**UBA1 (Ubiquitin-like modifier-activating enzyme 1), Homo sapiens (entries 1 to 256 of 1539)**

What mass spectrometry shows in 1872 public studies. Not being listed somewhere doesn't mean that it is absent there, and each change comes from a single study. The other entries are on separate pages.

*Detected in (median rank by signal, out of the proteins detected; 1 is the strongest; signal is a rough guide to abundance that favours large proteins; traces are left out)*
KBM-7 cells [#21 of 7500 (1 study)]
cortical organoids [#17 of 4800 (5 studies, 11 to 60)]
COR-L24 cells [#26 of 8500 (1 study)]
A673 cells [#24 of 5900 (2 studies, 16 to 31)]
H9 embryonic stem cells [#21 of 4600 (1 study)]
iPSC-derived neuronal cells [#30 of 7600 (1 study)]
stem cell-derived cerebral organoids [#27 of 5600 (1 study)]
GSC456 glioblastoma stem cells [#33 of 7000 (1 study)]
Ewing sarcoma xenograft tumors (Homo sapiens with Mus musculus) [#30 of 5600 (1 study)]
iPSC-derived neural cells [#39 of 8300 (1 study)]
low-grade serous ovarian cancer cells [#27 of 3400 (1 study)]
JeKo-1 cells [#35 of 5500 (1 study)]
NT2-D1 cells [#33 of 4800 (1 study)]
HUVEC-CS cells [#38 of 5900 (1 study)]
stem cell-derived cardiomyocyte aggregates [#32 of 4000 (1 study)]
retinal pigment epithelium [#43 of 7100 (1 study)]
SiHa cells (Homo sapiens with Human papillomavirus type 16) [#32 of 3900 (1 study)]
PSN1 cells [#49 of 8900 (1 study)]
NCI-H929 cells [#48 of 8500 (1 study)]
MCF7 and T47D cells [#47 of 7400 (1 study)]
cervical squamous cell carcinoma cells [#47 of 6300 (1 study)]
iPSC-derived retinal pigment epithelium [#52 of 7600 (1 study)]
MKL-1 cells (Homo sapiens with Merkel cell polyomavirus) [#38 of 3900 (1 study)]
GAMG cells [#51 of 7000 (2 studies, 45 to 57)]
iPS cells [#36 of 3400 (5 studies, 20 to 310)]
LS180 cells [#65 of 11000 (1 study)]
Kasumi-1 cells [#43 of 4500 (3 studies, 35 to 67)]
Panc 10.05 cells [#48 of 5500 (1 study)]
midbrain organoids [#43 of 4400 (2 studies, 31 to 55)]
patient-derived tumoroids [#53 of 6600 (1 study)]
SCC13 cells [#43 of 4400 (1 study)]
nasal epithelium ALI culture [#43 of 4300 (1 study)]
placenta barrier model [#55 of 7000 (1 study)]
premotor cortex [#40 of 3700 (1 study)]
hippocampal graft (Homo sapiens with Mus musculus) [#58 of 7600 (1 study)]
naive T cells [#49 of 5400 (1 study)]
nasal epithelium ALI culture (Homo sapiens with Severe acute respiratory syndrome coronavirus 2) [#44 of 4300 (1 study)]
MFM223 and MDA-MB-231 cells [#56 of 6900 (1 study)]
pancreatic cancer cell lines [#40 of 3500 (1 study)]
SW620 cells [#48 of 5000 (6 studies, 27 to 180)]
LNCaP AI cells [#57 of 6700 (1 study)]
differentiated neural progenitor cells [#54 of 5900 (1 study)]
MDA-MB-468 cells [#53 of 5600 (5 studies, 45 to 110)]
SW1463 cells [#66 of 8600 (1 study)]
RC-K8 cells [#63 of 7800 (1 study)]
mammary epithelial and breast cancer cell lines [#47 of 4300 (1 study)]
Expi293F cells [#42 of 3400 (1 study)]
U1 cells (Homo sapiens with Human immunodeficiency virus 1) [#58 of 6400 (1 study)]
SU-DIPGXIII cells [#37 of 2600 (1 study)]
SET-2 cells [#57 of 5900 (1 study)]
WaGa cells (Homo sapiens with Merkel cell polyomavirus) [#48 of 4200 (1 study)]
U-937 cells [#52 of 4900 (7 studies, 46 to 86)]
lymphoblastoid cells [#45 of 3600 (2 studies, 39 to 51)]
cancer cell lines [#63 of 6900 (2 studies, 30 to 96)]
PeTa cells [#46 of 3700 (1 study)]
Patu-T cells [#40 of 2800 (1 study)]
pluripotent stem cell-derived neurons [#49 of 4100 (1 study)]
A549-hACE2 cells (Homo sapiens with Severe acute respiratory syndrome coronavirus 2) [#63 of 6700 (1 study)]
A549-hACE2 cells [#63 of 6700 (1 study)]
iPSC-derived podocytes [#45 of 3400 (1 study)]
NCI-H292 cells [#35 of 2000 (1 study)]
peripheral blood mononuclear cells [#60 of 5900 (5 studies, 27 to 590)]
MIA PaCa-2 cells [#55 of 5000 (12 studies, middle half 38 to 100)]
LNCaP-abl cells [#34 of 1900 (1 study)]
CD4+CCR6+ T cells [#56 of 5000 (1 study)]
chronic lymphocytic leukemia cells [#50 of 3800 (3 studies, 37 to 150)]
92-1 cells [#44 of 2900 (1 study)]
HCCLM3 cells [#62 of 5800 (1 study)]
differentiated neurons [#46 of 3200 (1 study)]
memory T cells [#61 of 5500 (1 study)]
GP2d cells [#65 of 6200 (1 study)]
SW48 cells [#48 of 3400 (1 study)]
RS4;11 cells [#64 of 5800 (1 study)]
naive pluripotent stem cells [#55 of 4300 (1 study)]
ovarian clear cell carcinoma cells [#67 of 6100 (1 study)]
SNU-C5 cells (Homo sapiens with Escherichia coli) [#82 of 9100 (1 study)]
SW480 and SW620 cells [#52 of 3700 (1 study)]
SD-1 cells [#65 of 5700 (1 study)]
induced neurons [#66 of 5900 (5 studies, 35 to 240)]
mesangial cells [#72 of 6800 (1 study)]
SNU-C5 cells [#78 of 8000 (1 study)]
WM239A cells [#74 of 7200 (1 study)]
mammary xenograft tumor (Homo sapiens with Mus musculus) [#79 of 8100 (1 study)]
TT cells [#79 of 8100 (1 study)]
Tig120 fibroblasts [#52 of 3500 (1 study)]
1321N1 cells [#92 of 11000 (1 study)]
CD34+ hematopoietic stem/progenitor cells [#74 of 7000 (1 study)]
Mono-Mac-6 cells [#69 of 6000 (1 study)]
brainstem organoids [#49 of 3000 (1 study)]
HFFF2 cells (Homo sapiens with Human betaherpesvirus 5) [#74 of 6800 (1 study)]
UPMM2 cells [#49 of 3000 (1 study)]
cerebral organoids [#66 of 5400 (9 studies, middle half 28 to 74)]
osteosarcoma cells [#76 of 7100 (1 study)]
THP-1 macrophages (Homo sapiens with Vaccinia virus) [#77 of 7200 (1 study)]
testis [#56 of 3900 (2 studies, 29 to 84)]
telencephalic organoids [#70 of 5900 (1 study)]
brain organoids (Homo sapiens with Oropouche virus) [#66 of 5200 (1 study)]
air-liquid interface bronchial epithelial cultures (Homo sapiens with Rhinovirus C) [#40 of 1900 (1 study)]
cartilage chondrocytes [#51 of 3100 (1 study)]
HFFF-TERT fibroblasts (Homo sapiens with Vaccinia virus) [#77 of 6900 (2 studies, 57 to 97)]
MOLT-4 cells [#69 of 5600 (2 studies, 59 to 79)]
HFFF-TERT fibroblasts [#77 of 6900 (2 studies, 54 to 100)]
Ewing sarcoma cells [#80 of 7300 (1 study)]
BT-474 cells [#72 of 5800 (4 studies, 23 to 190)]
LM3 cells [#68 of 5300 (1 study)]
RKO cells [#69 of 5200 (9 studies, middle half 54 to 72)]
giant cell tumor of bone cells [#80 of 7000 (1 study)]
KG-1 cells [#74 of 6000 (1 study)]
293T cells (Homo sapiens with Severe acute respiratory syndrome coronavirus 2) [#83 of 7600 (1 study)]
dental pulp stem cells [#63 of 4400 (1 study)]
LS1034 cells [#85 of 7900 (1 study)]
kidney tubular epithelial cells [#94 of 9200 (1 study)]
QBI-293 cells [#82 of 7000 (1 study)]
SNU-423 cells [#80 of 6600 (1 study)]
HEK293T cells (Homo sapiens with Severe acute respiratory syndrome coronavirus 2) [#72 of 5200 (1 study)]
kidney tubulointerstitium [#82 of 6800 (1 study)]
HEK293T cells [#70 of 4900 (49 studies, middle half 48 to 110)]
JJN-3 cells [#92 of 8400 (1 study)]
UPMM3 cells [#57 of 3200 (1 study)]
medulloblastoma [#88 of 7700 (2 studies, 26 to 150)]
lentoid bodies [#95 of 8700 (1 study)]
hTERT RPE-1 cells [#86 of 7100 (3 studies, 66 to 170)]
luminal progenitor cells [#78 of 5800 (1 study)]
pancreatic duct-like organoids [#74 of 5200 (2 studies, 73 to 74)]
pancreatic cancer cells [#81 of 6300 (3 studies, 78 to 340)]
OKF6/TERT1 cells [#66 of 4100 (1 study)]
SW1990 cells [#86 of 7000 (1 study)]
pancreatic neuroendocrine neoplasm [#86 of 7000 (1 study)]
293T cells [#76 of 5400 (2 studies, 63 to 88)]
DKFZ-BT66 cells [#78 of 5700 (1 study)]
fibroblasts (Homo sapiens with human cytomegalovirus) [#84 of 6600 (1 study)]
CD3+ T cells [#58 of 3100 (1 study)]
HEK293 cells [#76 of 5300 (54 studies, middle half 41 to 140)]
BT-549 cells [#80 of 5900 (4 studies, 39 to 370)]
OCI-AML5 cells [#81 of 5900 (1 study)]
T47D cells [#70 of 4300 (8 studies, middle half 42 to 99)]
thymus [#59 of 3100 (1 study)]
intestinal epithelial cell monolayers [#79 of 5500 (1 study)]
iPSC-derived cortical neurons [#79 of 5500 (2 studies, 39 to 120)]
HEK293A cells [#71 of 4400 (1 study)]
KG-1a cells [#83 of 6000 (1 study)]
ovarian tumor [#92 of 7300 (3 studies, 46 to 190)]
conventional CD4+ T cells [#59 of 3000 (1 study)]
1BR3-hTERT cells [#93 of 7400 (1 study)]
NB4 cells [#76 of 4900 (2 studies, 69 to 83)]
NALM-6 cells [#98 of 8100 (1 study)]
organotypic epidermis [#90 of 6700 (1 study)]
cultured cancer cells [#100 of 8300 (1 study)]
KYSE-270 cells [#100 of 8300 (1 study)]
AML blasts [#84 of 5800 (2 studies, 72 to 97)]
2102Ep cells [#63 of 3200 (1 study)]
PC-3 cells [#81 of 5200 (11 studies, middle half 60 to 150)]
enteroids [#90 of 6300 (1 study)]
Huh-7 Lunet cells [#59 of 2700 (1 study)]
pericytes [#92 of 6500 (1 study)]
LOUCY cells [#69 of 3600 (1 study)]
DKFZ-BT40 cells [#86 of 5600 (1 study)]
SKOV3-IP1 cells [#91 of 6300 (1 study)]
SIG-M5 cells [#88 of 5800 (1 study)]
KM12L4a cells [#87 of 5600 (1 study)]
ovarian carcinoma [#77 of 4400 (1 study)]
cortical neurons [#54 of 2200 (1 study)]
MM6 cells [#90 of 5900 (1 study)]
NCH82 cells [#60 of 2600 (1 study)]
Hs 766T cells [#58 of 2400 (2 studies, 52 to 64)]
regulatory T cells [#66 of 3100 (1 study)]
EOL-1 cells [#91 of 5900 (1 study)]
MDA-MB-415 cells [#76 of 4000 (1 study)]
HFFF2 cells [#98 of 6700 (1 study)]
fibroblasts (Homo sapiens with Murine respirovirus) [#100 of 7300 (1 study)]
H4 neuroglioma cells [#71 of 3500 (1 study)]
dermal lymphatic endothelial cells [#83 of 4600 (1 study)]
PL-21 cells [#93 of 5700 (1 study)]
iPSC-derived neurons [#100 of 6800 (6 studies, 33 to 270)]
LM2 cells [#110 of 7400 (1 study)]
WI-38 cells [#62 of 2500 (1 study)]
endometrium [#78 of 4000 (1 study)]
LNCaP cells [#88 of 5000 (8 studies, middle half 82 to 160)]
WPMY-1 cells [#69 of 3100 (1 study)]
ML-2 cells [#95 of 5800 (1 study)]
RPMI-8226 cells [#87 of 4900 (3 studies, 75 to 200)]
bone marrow mesenchymal stem cells [#79 of 4000 (3 studies, 57 to 360)]
ERα-CALUX cells [#86 of 4700 (1 study)]
bone marrow stromal stem cells [#76 of 3700 (1 study)]
hepatic progenitor cells [#73 of 3400 (1 study)]
peripheral blood leukemia cells [#95 of 5600 (3 studies, 90 to 110)]
HEK293T cells (Homo sapiens with Human immunodeficiency virus 1) [#36 of 800 (1 study)]
ME-1 cells [#97 of 5800 (1 study)]
UPMD2 cells [#72 of 3200 (1 study)]
Calu-3 cells (Homo sapiens with Severe acute respiratory syndrome coronavirus 2) [#110 of 7400 (4 studies, 72 to 180)]
tumor [#100 of 6200 (1 study)]
synovial membrane [#110 of 7000 (1 study)]
OVSAHO cells [#92 of 5000 (1 study)]
cholangiocytes [#110 of 7500 (1 study)]
SUM159PT cells [#98 of 5600 (6 studies, 31 to 270)]
olfactory neuroepithelial cells [#71 of 2900 (1 study)]
HepAD38 cells [#87 of 4400 (1 study)]
lung microvascular endothelial cells [#89 of 4600 (1 study)]
bronchial epithelial cells (Homo sapiens with Severe acute respiratory syndrome-related coronavirus) [#97 of 5400 (1 study)]
Jurkat cells [#99 of 5600 (19 studies, middle half 71 to 230)]
granulosa cells [#84 of 4000 (4 studies, 33 to 100)]
neural stem cell spheroids [#68 of 2600 (1 study)]
neuroepithelial stem cells [#76 of 3200 (1 study)]
CCRF-CEM cells [#81 of 3600 (1 study)]
skeletal muscle myotubes [#78 of 3400 (2 studies, 75 to 82)]
BJ fibroblasts [#67 of 2500 (1 study)]
bronchial epithelial cells (Homo sapiens with Severe acute respiratory syndrome coronavirus 2) [#100 of 5400 (1 study)]
SiHa cells [#52 of 1400 (1 study)]
T-REx-293 cells [#120 of 7100 (2 studies, 52 to 180)]
MDA-MB-231-LM2 cells [#100 of 5600 (1 study)]
iPSC-derived astrocytes (Homo sapiens with JC polyomavirus) [#120 of 7600 (1 study)]
meibomian gland carcinoma cells [#85 of 3800 (1 study)]
pericytes (Homo sapiens with Human immunodeficiency virus 1 with Severe acute respiratory syndrome coronavirus 2) [#110 of 6500 (1 study)]
OVCAR-8 cells [#110 of 6000 (3 studies, 59 to 320)]
MRC-5 cells (Homo sapiens with Simian adenovirus Y25 with Severe acute respiratory syndrome coronavirus 2) [#110 of 5900 (1 study)]
monocytes (Homo sapiens with Zika virus) [#75 of 2800 (1 study)]
SNU-475 cells [#45 of 1000 (1 study)]
iris [#74 of 2800 (1 study)]
neural stem cells [#130 of 8400 (2 studies, 120 to 140)]
SF188 cells [#74 of 2800 (1 study)]
U251 cells [#100 of 5400 (3 studies, 75 to 140)]
N/TERT keratinocytes [#97 of 4700 (1 study)]
glioma stem cells [#120 of 7000 (3 studies, 35 to 180)]
22Rv1 cells [#100 of 5100 (9 studies, middle half 91 to 260)]
CD34+ bone marrow cells [#91 of 4100 (1 study)]
BJ-5ta cells [#110 of 6400 (1 study)]
induced regulatory T cells [#84 of 3500 (1 study)]
A549 cells (Homo sapiens with Influenza B virus) [#100 of 5300 (1 study)]
OCI-Ly1 cells [#130 of 7900 (1 study)]
VM-Cub-1 cells [#70 of 2400 (1 study)]
MOLT-16 cells [#83 of 3400 (1 study)]
KARPAS-45 cells [#83 of 3400 (1 study)]
SKM-1 cells [#110 of 6000 (1 study)]
osteoblasts [#120 of 7100 (1 study)]
AsPC-1 cells [#91 of 4000 (3 studies, 60 to 160)]
H292 cells [#59 of 1700 (1 study)]
PC-3 and PC-3M cells [#74 of 2600 (1 study)]
Flp-In T-REx 293 cells [#130 of 8300 (1 study)]
myoblasts (Homo sapiens with Zika virus) [#83 of 3300 (1 study)]
KMS-34 cells [#99 of 4700 (1 study)]
U2OS cells [#100 of 4800 (20 studies, middle half 51 to 240)]
OCI-AML3 cells [#96 of 4300 (3 studies, 93 to 330)]
bone marrow leukemic blasts [#68 of 2200 (1 study)]
A431/CCKBR cells [#87 of 3500 (1 study)]
myoblasts [#76 of 2700 (2 studies, 68 to 84)]
HAP1 cells [#120 of 7000 (12 studies, middle half 88 to 170)]
peripheral blood leukocytes [#95 of 4100 (1 study)]
metastatic tumor [#68 of 2100 (1 study)]
Caco-2 cells (Homo sapiens with Severe acute respiratory syndrome coronavirus 2) [#110 of 5100 (4 studies, 67 to 220)]
HFFF-TERT fibroblasts (Homo sapiens with human cytomegalovirus) [#110 of 5800 (1 study)]
head and neck squamous cell carcinoma tumor [#140 of 9200 (1 study)]
pancreatic β-like cell spheroids [#73 of 2400 (1 study)]
SaOS-2 cells [#110 of 5400 (2 studies, 61 to 160)]
gastric cancer cell lines [#130 of 7500 (1 study)]
Huh1 cells [#120 of 5900 (2 studies, 46 to 190)]
neurons [#120 of 5800 (1 study)]